# Protein-L-isoaspartate(D-aspartate) O-methyltransferase (PCMT1), Sus scrofa

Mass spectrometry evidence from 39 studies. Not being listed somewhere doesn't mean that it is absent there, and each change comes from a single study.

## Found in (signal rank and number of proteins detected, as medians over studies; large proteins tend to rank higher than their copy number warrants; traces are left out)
cerebral cortex | rank 160 of 4600 (1 study)
caudate nucleus | rank 250 of 5100 (1 study)
left atrium | rank 330 of 5200 (1 study)
right atrium | rank 380 of 5200 (1 study)
longissimus dorsi muscle | rank 380 of 5100 (1 study)
left ventricle | rank 400 of 5000 (1 study)
right ventricle | rank 400 of 5000 (1 study)
triceps brachii muscle | rank 180 of 950 (1 study)
biceps femoris muscle | rank 190 of 910 (1 study)
fermented sausage (Sus scrofa with Lactococcus lactis) | rank 290 of 1900 (1 study)
skeletal muscle | rank 290 of 1800 (4 studies, 190 to 390)
heart left ventricle | rank 350 of 2400 (2 studies, 310 to 390)
lung | rank 500 of 4600 (1 study)
heart | rank 330 of 1400 (1 study)
skeletal muscle | rank 260 of 780 (1 study)
cerebrospinal fluid | rank 300 of 740 (1 study)
sperm | rank 450 of 1700 (1 study)
lung | rank 720 of 4200 (2 studies, 710 to 740)
skeletal muscle (upper arm) | rank 450 of 1600 (1 study)
pancreatic ductal organoids | rank 1100 of 8300 (1 study)
skeletal muscle (thigh) | rank 500 of 1700 (1 study)
adenohypophysis | rank 630 of 2600 (1 study)
breast | rank 580 of 2200 (1 study)
heart | rank 520 of 1700 (3 studies, 300 to 570)
retina | rank 330 of 630 (2 studies, 300 to 360)
lung lower lobe | rank 790 of 3200 (1 study)
airway leukocytes | rank 700 of 2400 (1 study)
IPEC-J2 cells | rank 650 of 2000 (1 study)
anterior pituitary cells | rank 1200 of 6400 (1 study)
lung upper lobe | rank 800 of 2900 (1 study)
sperm | rank 610 of 1500 (2 studies, 360 to 850)
IPEC-J2 cells (Sus scrofa with Salmonella enterica) | rank 720 of 2100 (1 study)
muscle satellite cells | rank 820 of 2700 (1 study)
liver | rank 1000 of 3700 (2 studies, 810 to 1200)
blood plasma | rank 570 of 1000 (1 study)
endometrium | rank 1400 of 5100 (1 study)
peripheral blood mononuclear cells | rank 1100 of 2800 (1 study)
artery | rank 1000 of 2100 (1 study)
pancreas | rank 1800 of 6500 (2 studies, 730 to 3000)
vocal fold | rank 980 of 1600 (1 study)
jejunum | rank 890 of 1300 (1 study)
jejunum | rank 1400 of 3500 (1 study)
jejunum (Sus scrofa domesticus with Porcine epidemic diarrhea virus) | rank 880 of 1300 (1 study)
duodenum | rank 1700 of 3500 (1 study)
stomach pylorus | rank 1700 of 3000 (1 study)
cecum | rank 1900 of 3500 (1 study)
proximal colon | rank 2000 of 3500 (1 study)
pituitary gland | rank 3700 of 6400 (1 study)

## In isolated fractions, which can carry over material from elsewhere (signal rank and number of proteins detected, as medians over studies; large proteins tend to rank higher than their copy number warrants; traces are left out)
artery, decellularized extracellular matrix | rank 570 of 2400 (1 study)
seminal plasma, extracellular vesicles | rank 500 of 1700 (1 study)

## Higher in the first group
6 months vs 0 months old, large-body Lijiang pigs [longissimus dorsi muscle of large-body Lijiang pigs]: 3.9× (n=3)
6 months vs 0 months old, small-body Lijiang pigs [longissimus dorsi muscle of small-body Lijiang pigs]: 3.2× (n=3)

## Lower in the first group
DMD exon 52 deletion vs wild type, 4 months old [skeletal muscle of domestic pigs]: 1.7× (n=4)
Duchenne muscular dystrophy model (DMD exon 52 deletion) vs wild type [skeletal muscle (tibialis cranialis) of 3.5-month-old pigs]: 3× (n=3)